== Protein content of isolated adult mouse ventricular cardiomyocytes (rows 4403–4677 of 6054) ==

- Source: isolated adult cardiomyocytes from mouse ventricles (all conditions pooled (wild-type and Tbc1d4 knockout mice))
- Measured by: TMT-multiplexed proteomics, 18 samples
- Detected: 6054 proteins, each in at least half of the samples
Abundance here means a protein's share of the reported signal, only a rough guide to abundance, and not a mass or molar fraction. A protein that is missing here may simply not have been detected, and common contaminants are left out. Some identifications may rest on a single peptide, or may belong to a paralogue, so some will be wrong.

rank	gene	protein	share (ppm)
4403	Plxna1	Plexin-A1	5.7
4404	Dpp4	Dipeptidyl peptidase 4	5.7
4405	Kiaa2013	Uncharacterized protein KIAA2013	5.7
4406	Gtf3c2	General transcription factor 3C polypeptide 2	5.7
4407	Cspg4	Chondroitin sulfate proteoglycan 4	5.7
4408	Leo1	RNA polymerase-associated protein LEO1	5.7
4409	Arl6ip4	ADP-ribosylation factor-like protein 6-interacting protein 4	5.7
4410	Wasf2	Actin-binding protein WASF2	5.7
4411	Rrn3	RNA polymerase I-specific transcription initiation factor RRN3	5.7
4412	Man1a1	Mannosyl-oligosaccharide 1,2-alpha-mannosidase IA	5.6
4413	Mt-Cyb	Cytochrome b	5.6
4414	Gorasp1	Golgi reassembly-stacking protein 1	5.6
4415	Csnk1e	Casein kinase I isoform epsilon	5.6
4416	Znf706	Zinc finger protein 706	5.6
4417	Usp46	Ubiquitin carboxyl-terminal hydrolase 46	5.6
4418	Tfeb	Transcription factor EB	5.6
4419	Isg15	Ubiquitin-like protein ISG15	5.6
4420	Sbk1	Serine/threonine-protein kinase SBK1	5.6
4421	Nmral1	NmrA-like family domain-containing protein 1	5.6
4422	Tgfb1i1	Transforming growth factor beta-1-induced transcript 1 protein	5.6
4423	Gstt3	Glutathione S-transferase theta-3	5.6
4424	Dpagt1	UDP-N-acetylglucosamine--dolichyl-phosphate N-acetylglucosaminephosphotransferase	5.6
4425	Rcan1	Calcipressin-1	5.6
4426	Agfg2	Arf-GAP domain and FG repeat-containing protein 2	5.6
4427	Ninj1	Ninjurin-1	5.5
4428	Zc2hc1a	Zinc finger C2HC domain-containing protein 1A	5.5
4429	Tut7	Terminal uridylyltransferase 7	5.5
4430	Slc38a2	Sodium-coupled neutral amino acid symporter 2	5.5
4431	Asb11	Ankyrin repeat and SOCS box protein 11	5.5
4432	Wasl	Actin nucleation-promoting factor WASL	5.5
4433	Nudt15	Nucleotide triphosphate diphosphatase NUDT15	5.5
4434	Marchf5	E3 ubiquitin-protein ligase MARCHF5	5.5
4435	Ppfia2	Liprin-alpha-2	5.5
4436	Arl15	ADP-ribosylation factor-like protein 15	5.5
4437	Txndc15	Thioredoxin domain-containing protein 15	5.5
4438	Ntpcr	Cancer-related nucleoside-triphosphatase homolog	5.5
4439	Rbfa	Putative ribosome-binding factor A, mitochondrial	5.5
4440	Plbd2	Putative phospholipase B-like 2	5.5
4441	Vhl	von Hippel-Lindau disease tumor suppressor	5.5
4442	Znf330	Zinc finger protein 330	5.5
4443	Gabarapl1	Gamma-aminobutyric acid receptor-associated protein-like 1	5.4
4444	Tab2	TGF-beta-activated kinase 1 and MAP3K7-binding protein 2	5.4
4445	Dnttip2	Deoxynucleotidyltransferase terminal-interacting protein 2	5.4
4446	Exosc7	Exosome complex exonuclease RRP42	5.4
4447	Pwp1	Periodic tryptophan protein 1 homolog	5.4
4448	Stx2	Syntaxin-2	5.4
4449	Myo9b	Unconventional myosin-IXb	5.4
4450	Mical1	[F-actin]-monooxygenase MICAL1	5.4
4451	Dhrs13	Dehydrogenase/reductase SDR family member 13	5.4
4452	Ipo4	Importin-4	5.4
4453	Spast	Spastin	5.4
4454	Atf1	Cyclic AMP-dependent transcription factor ATF-1	5.4
4455	Tsr1	Pre-rRNA-processing protein TSR1 homolog	5.4
4456	Pdcl	Phosducin-like protein	5.4
4457	Amfr	E3 ubiquitin-protein ligase AMFR	5.4
4458	Pogz	Pogo transposable element with ZNF domain	5.4
4459	Zbtb7a	Zinc finger and BTB domain-containing protein 7A	5.4
4460	Ccnd2	G1/S-specific cyclin-D2	5.4
4461	Med9	Mediator of RNA polymerase II transcription subunit 9	5.4
4462	B3glct	Beta-1,3-glucosyltransferase	5.4
4463	Ago1	Protein argonaute-1	5.4
4464	Tmem53	Transmembrane protein 53	5.4
4465	Lire1	LINE-1 retrotransposable element ORF1 protein	5.4
4466	Chd1l	Chromodomain-helicase-DNA-binding protein 1-like	5.3
4467	Rcor3	REST corepressor 3	5.3
4468	Ric8a	Chaperone Ric-8A	5.3
4469	Mprip	Myosin phosphatase Rho-interacting protein	5.3
4470	Rab23	Ras-related protein Rab-23	5.3
4471	Nup50	Nuclear pore complex protein Nup50	5.3
4472	Niban1	Protein Niban 1	5.3
4473	Ca8	Carbonic anhydrase-related protein	5.3
4474	Nf2	Merlin	5.3
4475	Ddo	D-aspartate oxidase	5.3
4476	Hexa	Beta-hexosaminidase subunit alpha	5.3
4477	Ago4	Protein argonaute-4	5.3
4478	Snx15	Sorting nexin-15	5.3
4479	Surf6	Surfeit locus protein 6	5.3
4480	Tmem245	Transmembrane protein 245	5.3
4481	Rnf31	E3 ubiquitin-protein ligase RNF31	5.3
4482	Pja1	E3 ubiquitin-protein ligase Praja-1	5.3
4483	Nsdhl	Sterol-4-alpha-carboxylate 3-dehydrogenase, decarboxylating	5.3
4484	Pdlim7	PDZ and LIM domain protein 7	5.2
4485	Inpp5k	Inositol polyphosphate 5-phosphatase K	5.2
4486	Nup85	Nuclear pore complex protein Nup85	5.2
4487	Phactr4	Phosphatase and actin regulator 4	5.2
4488	Tek	Angiopoietin-1 receptor	5.2
4489	Llph	Protein LLP homolog	5.2
4490	Sh3bgrl2	SH3 domain-binding glutamic acid-rich-like protein 2	5.2
4491	Hdac1	Histone deacetylase 1	5.2
4492	Bysl	Bystin	5.2
4493	Cfap36	Cilia- and flagella-associated protein 36	5.2
4494	Phyhip	Phytanoyl-CoA hydroxylase-interacting protein	5.2
4495	Sipa1	Signal-induced proliferation-associated protein 1	5.2
4496	Rab6b	Ras-related protein Rab-6B	5.2
4497	Unc119b	Protein unc-119 homolog B	5.2
4498	Znrd2	Protein ZNRD2	5.2
4499	Malsu1	Mitochondrial assembly of ribosomal large subunit protein 1	5.1
4500	Rap2b	Ras-related protein Rap-2b	5.1
4501	Pias2	E3 SUMO-protein ligase PIAS2	5.1
4502	Cdk6	Cyclin-dependent kinase 6	5.1
4503	Stk10	Serine/threonine-protein kinase 10	5.1
4504	Gatd1	Glutamine amidotransferase-like class 1 domain-containing protein 1	5.1
4505	Tcf25	Ribosome quality control complex subunit TCF25	5.1
4506	Ctbp2	C-terminal-binding protein 2	5.1
4507	Brcc3dc	Lys-63-specific deubiquitinase BRCC36-like	5.1
4508	Aqr	RNA helicase aquarius	5.1
4509	Dynlt3	Dynein light chain Tctex-type 3	5.1
4510	Chrm2	Muscarinic acetylcholine receptor M2	5.1
4511	Thg1l	Probable tRNA(His) guanylyltransferase	5.1
4512	Plpp3	Phospholipid phosphatase 3	5.1
4513	Ltv1	Protein LTV1 homolog	5.1
4514	Fam177a1	Protein FAM177A1	5.1
4515	Wdr7	WD repeat-containing protein 7	5.1
4516	Tmem177	Transmembrane protein 177	5.1
4517	Dnlz	DNL-type zinc finger protein	5
4518	Lrrc8a	Volume-regulated anion channel subunit LRRC8A	5
4519	Dynlt1	Dynein light chain Tctex-type 1	5
4520	Myo5b	Unconventional myosin-Vb	5
4521	Crybg3	Beta/gamma crystallin domain-containing protein 3	5
4522	Rfk	Riboflavin kinase	5
4523	Tubgcp2	Gamma-tubulin complex component 2	5
4524	Hspa1a	Heat shock 70 kDa protein 1A	5
4525	Mettl3	N(6)-adenosine-methyltransferase catalytic subunit METTL3	5
4526	Nudcd1	NudC domain-containing protein 1	5
4527	Snrk	SNF-related serine/threonine-protein kinase	5
4528	Anapc7	Anaphase-promoting complex subunit 7	5
4529	Isoc2b	Isochorismatase domain-containing protein 2B	5
4530	Kiaa0232	Uncharacterized protein KIAA0232	5
4531	Rad50	DNA repair protein RAD50	5
4532	Hm13	Signal peptide peptidase	5
4533	Cdh5	Cadherin-5	5
4534	Ebna1bp2	Probable rRNA-processing protein EBP2	5
4535	Tbcd	Tubulin-specific chaperone D	5
4536	Mphosph10	U3 small nucleolar ribonucleoprotein protein MPP10	5
4537	Gnpnat1	Glucosamine 6-phosphate N-acetyltransferase	4.9
4538	Zmynd11	Zinc finger MYND domain-containing protein 11	4.9
4539	Thoc6	THO complex subunit 6 homolog	4.9
4540	Shc1	SHC-transforming protein 1	4.9
4541	Mad2l1	Mitotic spindle assembly checkpoint protein MAD2A	4.9
4542	Shoc2	Leucine-rich repeat protein SHOC-2	4.9
4543	Strip1	Striatin-interacting protein 1	4.9
4544	Ttc12	Tetratricopeptide repeat protein 12	4.9
4545	Ermp1	Endoplasmic reticulum metallopeptidase 1	4.9
4546	Lmbrd2	G-protein coupled receptor-associated protein LMBRD2	4.9
4547	Tmem14c	Transmembrane protein 14C	4.9
4548	Eloa	Elongin-A	4.9
4549	Xpo4	Exportin-4	4.9
4550	Lxn	Latexin	4.8
4551	Necap2	Adaptin ear-binding coat-associated protein 2	4.8
4552	Tango6	Transport and Golgi organization protein 6 homolog	4.8
4553	Agpat1	1-acyl-sn-glycerol-3-phosphate acyltransferase alpha	4.8
4554	Nyx	Nyctalopin	4.8
4555	Irf2bpl	Probable E3 ubiquitin-protein ligase IRF2BPL	4.8
4556	Ppih	Peptidyl-prolyl cis-trans isomerase H	4.8
4557	Tmem35a	Novel acetylcholine receptor chaperone	4.8
4558	Med8	Mediator of RNA polymerase II transcription subunit 8	4.8
4559	Gnb4	Guanine nucleotide-binding protein subunit beta-4	4.8
4560	Polr1e	DNA-directed RNA polymerase I subunit RPA49	4.8
4561	Ttc4	Tetratricopeptide repeat protein 4	4.8
4562	Ncdn	Neurochondrin	4.8
4563	Dipk2a	Divergent protein kinase domain 2A	4.8
4564	Prdm1	PR domain zinc finger protein 1	4.8
4565	Nfkbib	NF-kappa-B inhibitor beta	4.8
4566	Map2k7	Dual specificity mitogen-activated protein kinase kinase 7	4.8
4567	Ncs1	Neuronal calcium sensor 1	4.8
4568	Ggact	Gamma-glutamylaminecyclotransferase	4.8
4569	Rsrc2	Arginine/serine-rich coiled-coil protein 2	4.7
4570	Nmt2	Glycylpeptide N-tetradecanoyltransferase 2	4.7
4571	Rtn1	Reticulon-1	4.7
4572	B4galt1	Beta-1,4-galactosyltransferase 1	4.7
4573	Rrs1	Ribosome biogenesis regulatory protein homolog	4.7
4574	Zfp36l1	mRNA decay activator protein ZFP36L1	4.7
4575	Ece1	Endothelin-converting enzyme 1	4.7
4576	Rpl22l1	Ribosomal protein eL22-like 1	4.7
4577	Ranbp9	Ran-binding protein 9	4.7
4578	Sat2	Thialysine N-epsilon-acetyltransferase	4.7
4579	Acbd6	Acyl-CoA-binding domain-containing protein 6	4.7
4580	Adgre5	Adhesion G protein-coupled receptor E5	4.7
4581	Tor1aip2	Torsin-1A-interacting protein 2	4.7
4582	Pyurf	Protein preY, mitochondrial	4.7
4583	Pomt1	Protein O-mannosyl-transferase 1	4.7
4584	Tmem259	Membralin	4.7
4585	Tmem41b	Transmembrane protein 41B	4.7
4586	Tbc1d20	TBC1 domain family member 20	4.7
4587	Dennd1b	DENN domain-containing protein 1B	4.7
4588	Tspan9	Tetraspanin-9	4.7
4589	Cpm	Carboxypeptidase M	4.6
4590	Ttc33	Tetratricopeptide repeat protein 33	4.6
4591	Patl1	Protein PAT1 homolog 1	4.6
4592	Ptges3l	Putative protein PTGES3L	4.6
4593	Fra10ac1	Protein FRA10AC1 homolog	4.6
4594	Mkrn1	E3 ubiquitin-protein ligase makorin-1	4.6
4595	F13a1	Coagulation factor XIII A chain	4.6
4596	D3Ertd751e	UPF0462 protein C4orf33 homolog	4.6
4597	Nsmaf	Protein FAN	4.6
4598	Tap2	Antigen peptide transporter 2	4.6
4599	Dtnbp1	Dysbindin	4.6
4600	Agap3	Arf-GAP with GTPase, ANK repeat and PH domain-containing protein 3	4.6
4601	Cebpb	CCAAT/enhancer-binding protein beta	4.6
4602	Steep1	STING ER exit protein	4.6
4603	Cwc27	Spliceosome-associated protein CWC27 homolog	4.6
4604	Mcm3	DNA replication licensing factor MCM3	4.6
4605	Ssr3	Translocon-associated protein subunit gamma	4.6
4606	Alkbh5	RNA demethylase ALKBH5	4.6
4607	Itgb5	Integrin beta-5	4.6
4608	Abcb9	ABC-type oligopeptide transporter ABCB9	4.6
4609	Exosc3	Exosome complex component RRP40	4.6
4610	Ncbp1	Nuclear cap-binding protein subunit 1	4.5
4611	Rai14	Ankycorbin	4.5
4612	Numb	Protein numb homolog	4.5
4613	Ppm1j	Protein phosphatase 1J	4.5
4614	Ccdc167	Coiled-coil domain-containing protein 167	4.5
4615	Dalrd3	DALR anticodon-binding domain-containing protein 3	4.5
4616	Tia1	Cytotoxic granule associated RNA binding protein TIA1	4.5
4617	Toe1	Target of EGR1 protein 1	4.5
4618	Nifk	MKI67 FHA domain-interacting nucleolar phosphoprotein	4.5
4619	Magt1	Dolichyl-diphosphooligosaccharide--protein glycosyltransferase subunit MAGT1	4.5
4620	Arsb	Arylsulfatase B	4.5
4621	Filip1l	Filamin A-interacting protein 1-like	4.5
4622	Fkbp11	Peptidyl-prolyl cis-trans isomerase FKBP11	4.5
4623	Zwint	Outer kinetochore KNL1 complex subunit ZWINT	4.5
4624	Rabif	Guanine nucleotide exchange factor MSS4	4.5
4625	Cfap20	Cilia- and flagella-associated protein 20	4.5
4626	Nherf1	Na(+)/H(+) exchange regulatory cofactor NHE-RF1	4.5
4627	Vkorc1l1	Vitamin K epoxide reductase complex subunit 1-like protein 1	4.5
4628	Tmem38b	Trimeric intracellular cation channel type B	4.5
4629	Slc38a9	Neutral amino acid transporter 9	4.5
4630	Gsta2	Glutathione S-transferase A2	4.5
4631	Exosc9	Exosome complex component RRP45	4.4
4632	Herc2	E3 ubiquitin-protein ligase HERC2	4.4
4633	Stap2	Signal-transducing adaptor protein 2	4.4
4634	Ttc39b	Tetratricopeptide repeat protein 39B	4.4
4635	Gle1	mRNA export factor GLE1	4.4
4636	Traf2	TNF receptor-associated factor 2	4.4
4637	Josd2	Josephin-2	4.4
4638	Zdhhc5	Palmitoyltransferase ZDHHC5	4.4
4639	Phldb2	Pleckstrin homology-like domain family B member 2	4.4
4640	Gucy2e	Retinal guanylyl cyclase 1	4.4
4641	Trip4	Activating signal cointegrator 1	4.4
4642	Ankrd40	Ankyrin repeat domain-containing protein 40	4.4
4643	Cers4	Ceramide synthase 4	4.4
4644	Nova2	RNA-binding protein Nova-2	4.4
4645	Nol10	Nucleolar protein 10	4.4
4646	Casc3	Protein CASC3	4.4
4647	F2	Prothrombin	4.4
4648	Cyb5r4	Cytochrome b5 reductase 4	4.4
4649	Cyp2u1	Cytochrome P450 2U1	4.4
4650	Ube2j1	Ubiquitin-conjugating enzyme E2 J1	4.4
4651	Cd99	CD99 antigen	4.4
4652	Fads3	Fatty acid desaturase 3	4.4
4653	Serpind1	Heparin cofactor 2	4.4
4654	Clec1a	C-type lectin domain family 1 member A	4.4
4655	Dgka	Diacylglycerol kinase alpha	4.4
4656	Aurkaip1	Small ribosomal subunit protein mS38	4.4
4657	Ranbp10	Ran-binding protein 10	4.4
4658	Utp14a	U3 small nucleolar RNA-associated protein 14 homolog A	4.3
4659	Wwc2	Protein WWC2	4.3
4660	Cdc42se2	CDC42 small effector protein 2	4.3
4661	Hmox1	Heme oxygenase 1	4.3
4662	Cep135	Centrosomal protein of 135 kDa	4.3
4663	Ces1c	Carboxylesterase 1C	4.3
4664	Pex26	Peroxisome assembly protein 26	4.3
4665	Krt7	Keratin, type II cytoskeletal 7	4.3
4666	Entpd5	Ectonucleoside triphosphate diphosphohydrolase 5	4.3
4667	Tma16	Translation machinery-associated protein 16	4.3
4668	Psmg2	Proteasome assembly chaperone 2	4.3
4669	Ung	Uracil-DNA glycosylase	4.3
4670	Camlg	Guided entry of tail-anchored proteins factor CAMLG	4.3
4671	Ap4e1	AP-4 complex subunit epsilon-1	4.3
4672	Abcd4	Lysosomal cobalamin transporter ABCD4	4.3
4673	Ptgs1	Prostaglandin G/H synthase 1	4.3
4674	Cbr3	Carbonyl reductase [NADPH] 3	4.2
4675	Ptp4a3	Protein tyrosine phosphatase type IVA 3	4.2
4676	Phtf2	Protein PHTF2	4.2
4677	Zc3h4	Zinc finger CCCH domain-containing protein 4	4.2